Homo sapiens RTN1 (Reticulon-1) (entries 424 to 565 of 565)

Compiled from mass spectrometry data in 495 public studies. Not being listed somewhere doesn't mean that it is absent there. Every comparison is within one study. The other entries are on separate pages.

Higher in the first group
• miR-940 overexpression vs control pre-miR transfection, in human HT-1080 fibrosarcoma cells: 1.5-fold (n=4)
• PSTK knockout vs wild type, in human HT-1080 cells: 1.6-fold (n=5)
• PSTK knockout vs wild type, both treated with BSO, in human HT-1080 cells: 1.6-fold (n=5)
• SARS-CoV infection (24 h) vs mock, in human Huh7 hepatoma cells: 1.4-fold (n=3)
• day 7 vs day 0 of differentiation, in human imBMEP-A immortalized bone marrow erythroid progenitor cells: 5.3-fold (n=8)
• PHLDA1 silencing vs control shRNA, in human IMR-32 neuroblastoma cells stably transduced with shRNA lentivirus: 1.9-fold (n=5)
• replicative senescent vs proliferative, in NP-40-soluble fraction of human IMR90 lung fibroblasts: 1.5-fold (n=4)
• replicative senescent vs proliferative, both ATP-supplemented, in NP-40-soluble fraction of human IMR90 lung fibroblasts: 1.7-fold (n=4)
• serum starvation (0.01% FBS, 1 day) vs complete medium, in proliferative early-passage human IMR90 lung fibroblasts: 1.9-fold (n=3)
• replicative senescent vs proliferative cells, in human IMR90 lung fibroblasts: 15-fold (n=4)
• Ngn2-induced neurons (18 days) vs hiPSCs, in human hiPSC-derived Ngn2-induced neurons vs human hiPSCs: 62-fold (n=2)
• day 1 vs day 0 of neuronal differentiation, in H9 human embryonic stem cells differentiating into induced neurons by NGN2 induction: 2.2-fold (n=2)
• day 2 vs day 0 of neuronal differentiation, in H9 human embryonic stem cells differentiating into induced neurons by NGN2 induction: 3.5-fold (n=2)
• day 4 vs day 0 of neuronal differentiation, in H9 human embryonic stem cells differentiating into induced neurons by NGN2 induction: 3.2-fold (n=2)
• day 6 vs day 0 of neuronal differentiation, in H9 human embryonic stem cells differentiating into induced neurons by NGN2 induction: 4.4-fold (n=2); this study has 3 more such comparisons
• 9 days of differentiation vs undifferentiated iPSCs, in human iPSC-derived NGN2-induced glial-free excitatory neurons (igNeurons) differentiated from iPSCs: 87-fold (n=3)
• day 40 neurons vs undifferentiated iPSCs, in human iPSC-derived NGN2-induced glial-free excitatory neurons (igNeurons) differentiated from iPSCs: 130-fold (n=3)
• day 7 of neuronal induction vs undifferentiated iPSCs, in human iPSC-derived cells carrying doxycycline-inducible NGN2, cultured feeder-free: quantified only in Day 7 neurons (n=3)
• day 14 of neuronal induction vs undifferentiated iPSCs, in human iPSC-derived cells carrying doxycycline-inducible NGN2, cultured feeder-free: quantified only in Day 14 neurons (n=3)
• IFNγ plus LPS vs IL-4 (48 h), in macrophages differentiated from human induced pluripotent stem cells: 1.6-fold (n=3)
• day 3 of neuronal differentiation vs undifferentiated iPSCs, in human KOLF2.1J iPSCs differentiated into neurons in culture: 1.9-fold (n=5)
• day 7 of neuronal differentiation vs undifferentiated iPSCs, in human KOLF2.1J iPSCs differentiated into neurons in culture: 24-fold (n=5)
• day 10 of neuronal differentiation vs undifferentiated iPSCs, in human KOLF2.1J iPSCs differentiated into neurons in culture: 46-fold (n=5)
• day 14 of neuronal differentiation vs undifferentiated iPSCs, in human KOLF2.1J iPSCs differentiated into neurons in culture: 66-fold (n=5); this study has 2 more such comparisons
• day 5 vs day 0 of doxycycline-induced NGN3 differentiation, in human NGN3-inducible iPSC-derived neurons (NGN3m line) differentiated in culture: quantified only in Day 5 (n=3)
• day 5 vs day 3 of doxycycline-induced NGN3 differentiation, in human NGN3-inducible iPSC-derived neurons (NGN3m line) differentiated in culture: quantified only in Day 5 (n=3)
• day 4 of differentiation vs day 0 iPSCs, in human Ff-I01 iPSCs differentiated into hepatocyte-like cells in 2D culture: 1.6-fold (n=2)
• day 7 of differentiation vs day 0 iPSCs, in human Ff-I01 iPSCs differentiated into hepatocyte-like cells in 2D culture: 3.6-fold (n=3)
• day 9 of differentiation vs day 0 iPSCs, in human Ff-I01 iPSCs differentiated into hepatocyte-like cells in 2D culture: 4.5-fold (n=3)
• day 11 of differentiation vs day 0 iPSCs, in human Ff-I01 iPSCs differentiated into hepatocyte-like cells in 2D culture: 5.7-fold (n=3); this study has 3 more such comparisons
• imatinib-resistant ImR vs parental K562, both drug-free, in human K562 chronic myeloid leukemia cells and their imatinib-resistant derivative ImR: 5.6-fold (n=4)
• aortic valve stenosis vs mitral valve regurgitation, in left ventricular myocardial tissue of human adults: 1.7-fold (n=17)
• hepatocellular carcinoma tumor vs matched adjacent non-tumor tissue, in liver tissue of hepatocellular carcinoma patients: 2.7-fold (n=8)
• 10 nM R1881 vs ethanol vehicle, in human LNCaP cells grown in charcoal-stripped serum medium: 2.5-fold (n=3)
• day 15 of differentiation vs day 0, wild type, in human LUHMES cells differentiated towards neurons in culture: 30-fold (n=3)
• TGF-β1 (10 days) vs untreated, in human MCF10A cells: 1.4-fold (n=2)
• tamoxifen-resistant (TAMR) vs parental, both serum-starved and unstimulated, in human MCF7 breast cancer cells: quantified only in TAMR 0 min (n=3)
• M1 polarization (LPS + IFN-gamma) vs M2 polarization (IL-4 + IL-13), in in vitro polarized macrophages derived from blood monocytes of healthy donors: 3.7-fold (n=3)
• CAF-induced MDSC vs immature dendritic cells, in monocyte-derived myeloid cells from healthy human blood donors: 7.2-fold (n=3)
• 3D neurosphere culture vs 2D monolayer culture, in iPSC-derived neural stem cells from human donors: 2.1-fold (n=5)
• DOT1L inhibitor plus EZH2 inhibitor vs DMSO, in human OCI-Ly18 diffuse large B cell lymphoma cells: 1.9-fold (n=4)
• retinoic acid (7 days) vs vehicle, in human SH-SY5Y neuroblastoma cells: 2.1-fold (n=3)
• differentiated vs undifferentiated, wild type, in human SH-SY5Y neuroblastoma cells: 2.2-fold (n=3)
• retinoic acid in 10% FBS for 6 days vs undifferentiated, in human SH-SY5Y neuroblastoma cells: 2.2-fold (n=3)
• retinoic acid then retinoic acid plus TPA in 10% FBS for 6 days vs undifferentiated, in human SH-SY5Y neuroblastoma cells: 2.7-fold (n=3)
• retinoic acid in 3% FBS for 6 days vs undifferentiated, in human SH-SY5Y neuroblastoma cells: 2.3-fold (n=3)
• retinoic acid then retinoic acid plus TPA in 3% FBS for 6 days vs undifferentiated, in human SH-SY5Y neuroblastoma cells: 2.1-fold (n=3)
• CDS2 knockout vs control sgRNA, in human SK-MEL-2 melanoma cells: 1.7-fold (n=4)
• MPP8 knockout vs non-targeting control, in human SK-N-BE2 neuroblastoma cells expressing Cas9: quantified only in MPP8 knockout (n=3)
• 500 nM decitabine vs untreated, in human SKOV3-IP1 ovarian cancer cells: 1.7-fold (n=3)
• leiomyosarcoma vs undifferentiated pleomorphic sarcoma, in formalin-fixed paraffin-embedded soft tissue sarcoma tumours from patients: 1.6-fold (n=10)
• MZ1-resistant vs parental, in human SUM159 breast cancer cells: 12-fold (n=4)
• day 60 vs day 40, in intact dorsal forebrain-enriched telencephalic organoids grown from human H9 embryonic stem cells: 1.4-fold (n=3)
• day 90 vs day 60, in intact dorsal forebrain-enriched telencephalic organoids grown from human H9 embryonic stem cells: 1.8-fold (n=3)

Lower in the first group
• PeS-9 (4 µM, 48 h) vs DMSO vehicle, in human 22Rv1 prostate cancer cells: 1.8-fold (n=3)
• thalidomide-degrader-resistant vs parental, in human A1847 ovarian cancer cells: 2.4-fold (n=4)
• adrenocortical tumour vs normal adrenal tissue, in adrenal gland tissue from children: 1.6-fold (n=32)
• HIV-1 and SARS-CoV-2 co-infection vs mock, in primary human brain astrocytes cultured from healthy cortical tissue: 1.3-fold (n=3)
• triple-negative breast tumor vs matched adjacent non-tumor tissue, in surgically resected breast tissue from patients with triple-negative breast cancer: 2.1-fold (n=9)
• schizophrenia patient-derived vs healthy control-derived, in cerebral organoids (35-40 days in vitro) differentiated from human induced pluripotent stem cells: 1.4-fold (n=8)
• colon tumour vs non-tumour mucosa, in extracellular vesicles isolated from the interstitium of human colon tissue: 2.9-fold (n=10)
• Torin vs DMSO, in cultured human cells (FamC set): 1.3-fold (n=4)
• embryoid body differentiation vs undifferentiated stem cells, in embryoid bodies differentiated from human HS980 embryonic stem cells vs human HS980 embryonic stem cells: 1.4-fold (n=3)
• STIL vs FOXJ1-negative epithelium, in laser-microdissected epithelial cells from human fallopian tube lesions and high-grade serous carcinoma: 5.3-fold (n=8)
• p53 signature vs FOXJ1-negative epithelium, in laser-microdissected epithelial cells from human fallopian tube lesions and high-grade serous carcinoma: 3.5-fold (n=5)
• invasive carcinoma vs FOXJ1-negative epithelium, in laser-microdissected epithelial cells from human fallopian tube lesions and high-grade serous carcinoma: 6.2-fold (n=6)
• hypoxia (1% O2, 1 week) vs normoxia (21% O2), in human HEK293 wild-type cells: 1.5-fold (n=3)
• MG132 vs DMSO in cysteine-free medium, in human HEK293T cells: 1.7-fold (n=4)
• aneurysm tissue without thrombus vs control aorta, in infrarenal abdominal aorta tissue from human adults: 1.8-fold (n=5)
• H1N1 (MOI 5, 5 days) vs mock infection, in human iPSC-derived (KOLF2.1J) neurons differentiated for 21 days: 2.1-fold (n=3)
• HSV-1 (MOI 0.1, 5 days) vs mock infection, in human iPSC-derived (KOLF2.1J) neurons differentiated for 21 days: 1.9-fold (n=3)
• HSV-1 (MOI 1, 5 days) vs mock infection, in human iPSC-derived (KOLF2.1J) neurons differentiated for 21 days: 2.2-fold (n=3)
• PMA vs untreated, in SNORD98-inactivated cells, in human K562 cells with SNORD98 gene inactivated: 1.6-fold (n=4)
• PMA vs untreated, in SNORD91A-inactivated cells, in human K562 cells with SNORD91A gene inactivated: 1.8-fold (n=4)
• differentiation day 3 (72 h) vs proliferating myoblasts (day -1), in immortalized human KM155C25 skeletal muscle satellite cells: 1.6-fold (n=3)
• differentiation day 4 (96 h) vs proliferating myoblasts (day -1), in immortalized human KM155C25 skeletal muscle satellite cells: 1.8-fold (n=3)
• lung tumor vs normal tumor-adjacent tissue, in lung tissue of non-small cell lung cancer patients: 1.6-fold (n=25)
• doxycycline-induced expanded PABPN1 (Ala16) vs vehicle, in cytosolic fraction of human MB135 myoblasts with inducible PABPN1 Ala16: 1.8-fold (n=3)
• TR-57 (150 nM, 48 h) vs DMSO vehicle, in human MDA-MB-231 triple-negative breast cancer cells: 1.5-fold (n=11)
• M2a (M-CSF, then IL-4 and IL-13) vs M1 (GM-CSF, then LPS and IFN-γ), in primary human monocyte-derived macrophages differentiated in vitro from blood CD14+ monocytes: 4-fold (n=4)
• M2c (M-CSF, then IL-10) vs M1 (GM-CSF, then LPS and IFN-γ), in primary human monocyte-derived macrophages differentiated in vitro from blood CD14+ monocytes: 4.2-fold (n=4)
• IGF1 supplementation vs none, day 5 of differentiation, in primary human myotubes differentiated in culture from skeletal muscle myoblasts in serum-free medium: 1.6-fold (n=4)
• IGF1 supplementation vs none, day 7 of differentiation, in primary human myotubes differentiated in culture from skeletal muscle myoblasts in serum-free medium: 1.6-fold (n=4)
• IGF1 supplementation vs none, day 9 of differentiation, in primary human myotubes differentiated in culture from skeletal muscle myoblasts in serum-free medium: 1.7-fold (n=4)
• IGF1 supplementation vs none, day 10 of differentiation, in primary human myotubes differentiated in culture from skeletal muscle myoblasts in serum-free medium: 1.5-fold (n=4)
• STAU1 knockdown vs control, in human RD embryonal rhabdomyosarcoma cells: 5-fold (n=3)
• 48 h after enzymatic dissociation vs undissociated monolayer, in human induced pluripotent stem cell-derived retinal pigment epithelium monolayers: 1.3-fold (n=3)
• differentiation for 10 days vs undifferentiated, wild type, in human SH-SY5Y neuroblastoma cells: 4.8-fold (n=3)
• semantic dementia vs non-demented controls, in laser-microdissected grey matter of temporal cortex from human post-mortem brain: 1.6-fold (n=22)
• Semliki Forest virus infection vs mock, in human THP-1 cells: 1.5-fold (n=4)
• MVA infection (12 h) vs mock-infected (12 h), in PMA-differentiated human THP-1 macrophages: 1.4-fold (n=2)
• MVA infection with cytosine arabinoside (12 h) vs mock-infected (12 h), in PMA-differentiated human THP-1 macrophages: 1.4-fold (n=2)
• temozolomide for 21 days vs untreated, in human U251 glioblastoma cells under continuous temozolomide treatment: 1.6-fold (n=5)
• etoposide-resistant WERI-ETOR vs parental WERI-RB1, in human WERI-RB1 retinoblastoma cells: 1.7-fold (n=5)
• MS chronic inactive lesion vs control white matter, in laser-microdissected formalin-fixed post-mortem human brain tissue: 3.3-fold (n=3)

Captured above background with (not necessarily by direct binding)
• APEX-KCNK3 pull-down vs YFP or empty-vector control, in streptavidin pull-downs of biotinylated proteins from human cells expressing APEX constructs: quantified only in APEX-KCNK3 (n=3)
• APEX2-SEC12 vs APEX2 alone, in parental cells, in human 293T cells expressing APEX2 alone or APEX2-tagged ER exit site components: quantified only in PAR SEC12 (n=4)
• APEX2-SEC23B vs APEX2 alone, in parental cells, in human 293T cells expressing APEX2 alone or APEX2-tagged ER exit site components: quantified only in PAR SEC23B (n=4)
• APEX2-SEC24A vs APEX2 alone, in parental cells, in human 293T cells expressing APEX2 alone or APEX2-tagged ER exit site components: quantified only in PAR SEC24A (n=4)
• APEX2-SEC12 vs APEX2 alone, in TECPR2 mutant cells, in human 293T cells expressing APEX2 alone or APEX2-tagged ER exit site components: quantified only in MUT SEC12 (n=4)
• ARL6IP1 homodimer (V1-ARL6IP1/V2-ARL6IP1) pull-down vs Venus control, in GFP-Trap pull-downs from human HEK293T cells transiently expressing split-Venus constructs: quantified only in ARL6IP1 homodimer (n=3)
• ARL6IP1-FAM134B heterodimer (V1-ARL6IP1/V2-FAM134B) pull-down vs Venus control, in GFP-Trap pull-downs from human HEK293T cells transiently expressing split-Venus constructs: quantified only in Heterodimer (n=3)
• FAM134C homodimer pull-down vs Venus fragments alone, in anti-GFP pull-downs from human HEK293T cells transiently expressing split-Venus fragments: quantified only in FAM134C homodimer (n=3)
• FAM134B BiCAP pull-down vs control vector pull-down, in anti-GFP BiCAP pull-downs from human HEK293T cells co-expressing V1 and V2 constructs: 3.9-fold (n=3)
• FAM134B BiCAP pull-down vs control vector pull-down, both with Torin 1, in anti-GFP BiCAP pull-downs from human HEK293T cells co-expressing V1 and V2 constructs: 2.9-fold (n=3)
• with hydroxylamine vs without hydroxylamine, in acyl-biotin exchange pull-downs from human HEK293T cells: quantified only in with hydroxylamine (n=2)
• alk-16 labelling vs DMSO, both hydroxylamine eluted, in click chemistry streptavidin pull-downs (hydroxylamine eluted) from human HEK293T cells: quantified only in alk-16 (n=3)
• probe 2 vs Navtemadlin alone without probe, in streptavidin-enriched proteins from human SJSA-1 cells photo-crosslinked with clickable probes: quantified only in Probe 2 (n=4)
• OB-b3 probe (1 µM) vs null probe (20 µM), in biotin-azide Neutravidin pull-downs of photo-crosslinked probe-labelled proteins from human SJSA-1 cells: quantified only in OB-b3 probe (n=4)
• OP-1 probe (10 µM) vs null probe (20 µM), in biotin-azide Neutravidin pull-downs of photo-crosslinked probe-labelled proteins from human SJSA-1 cells: quantified only in OP-1 probe (n=4)
• PP-2 probe (5 µM) vs null probe (20 µM), in biotin-azide Neutravidin pull-downs of photo-crosslinked probe-labelled proteins from human SJSA-1 cells: quantified only in PP-2 probe (n=4)
• probe PP-2 vs parent compound without probe, in biotin-neutravidin enrichments of photo-crosslinked, clicked proteins from human SJSA-1 osteosarcoma cells: quantified only in probe (n=4)
• NS4A BioID vs negative control, in BioID proximity-labelled proteins from human T-REx HEK293 cells: 6.5-fold (n=4)
• GFP-FAM134B pull-down vs GFP alone, in anti-GFP pull-downs from human U2OS cells: 3-fold (n=3)
• APEX2-ULK1-K46I vs APEX2 alone, both tethered to mitochondria, in APEX2 proximity-labelling streptavidin pull-downs from human U2OS Flp-In T-REx cells expressing mitochondria-anchored FRB-FIS1: 6.4-fold (n=3)

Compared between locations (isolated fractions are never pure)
• adipocyte-fraction EVs vs stromal vascular fraction EVs, in Homo sapiens extracellular vesicles: 9.8-fold higher (n=11)
• primary adipocytes vs stromal vascular fraction, in Homo sapiens: 1.5-fold higher (n=7)
• density fraction 4 (endo-lysosomal-enriched EVs) vs fraction 1 (plasma membrane-enriched EVs), in extracellular vesicles isolated by density gradient from postmortem brain tissue of individuals with Alzheimer's disease: 2.1-fold higher (n=8)
• membrane/organelle fraction vs cytosol, resting cells, in Homo sapiens CD4+ T cells: 2.1-fold higher (n=3)
• isolated cerebral vessels vs bulk cortical tissue, in cortical brain tissue of healthy adult humans: 3.1-fold lower (n=4)
• FOXJ1-positive vs FOXJ1-negative epithelium, in laser-microdissected epithelial cells from human fallopian tube lesions and high-grade serous carcinoma: 2.7-fold higher (n=25)
• microsomes vs cell lysate, in human HEK293T cells expressing cleavable epitope-tagged REEP5: 2.5-fold higher (n=3)
• microsomes vs cell lysate, in human HEK293T cells expressing cleavable epitope-tagged SEC61b: 2.4-fold higher (n=3)
• CD44-negative GLAST-negative oligodendrocyte-like cells vs CD44-positive GLAST-positive astrocyte-like cells, in sorted cells of the IDH1-mutant astrocytoma-derived line LGG275 after growth factor withdrawal: 6.2-fold lower (n=3)
• liver sinusoidal endothelial cells vs hepatocytes, in Homo sapiens: 19-fold lower (n=3)
• nucleus vs whole cell input, in human neural stem cells: 1.9-fold lower (n=4)
• nucleus vs cytosol, in human neural stem cells: 2.2-fold lower (n=4)
• hSYN1::dTomato+ neurons vs SOX2::EGFP+ progenitors at day 40, in Homo sapiens: 3.2-fold higher (n=3)
• hSYN1::dTomato+ neurons vs SOX2::EGFP+ progenitors at day 60, in Homo sapiens: 2.6-fold higher (n=3)
• hSYN1::dTomato+ neurons vs SOX2::EGFP+ progenitors at day 90, in Homo sapiens: 1.7-fold higher (n=3)
• hSYN1::dTomato+ neurons vs SOX2::EGFP+ progenitors at day 120, in Homo sapiens: 1.9-fold higher (n=3)
• islets vs exocrine tissue, non-pregnant, in Homo sapiens: 10-fold higher (n=6)
• large EVs vs small EVs, both from non-demented controls, in Homo sapiens prefrontal cortex: 5.8-fold lower (n=3, technical repeats)
• skull vs vertebra, in Homo sapiens: 1.6-fold lower (n=15)
• tumor cell compartment vs stroma compartment, primary tumor, in Homo sapiens: 2.7-fold higher (n=12)

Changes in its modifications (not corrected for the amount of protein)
• S166 phosphorylation (Q16799): CRP-XL (10 µg/ml, 5 min) vs resting, in washed blood platelets from healthy adult volunteers: 1.9-fold higher (n=5)
• S352 phosphorylation (Q16799): CRP-XL (10 µg/ml, 5 min) vs resting, in washed blood platelets from healthy adult volunteers: 1.6-fold lower (n=5)
• S48 phosphorylation (Q16799): CRP-XL (10 µg/ml, 5 min) vs resting, in washed blood platelets from healthy adult volunteers: 1.8-fold lower (n=5)
• S48 phosphorylation (Q16799): 10% serum (10 min) vs untreated, in human cardiac myocytes (HCM) in culture: 25-fold lower (n=4)
• S487 phosphorylation (Q16799): M2a (M-CSF, then IL-4 and IL-13) vs M1 (GM-CSF, then LPS and IFN-γ), in primary human monocyte-derived macrophages differentiated in vitro from blood CD14+ monocytes: 4.5-fold lower (n=4)
• T300 phosphorylation (Q16799): 4 days vs 0 min of differentiation, in human pluripotent stem cells differentiating into cerebral organoids: 1.7-fold higher (n=4)
• T300 phosphorylation (Q16799): 8 days vs 0 min of differentiation, in human pluripotent stem cells differentiating into cerebral organoids: 3.3-fold higher (n=4)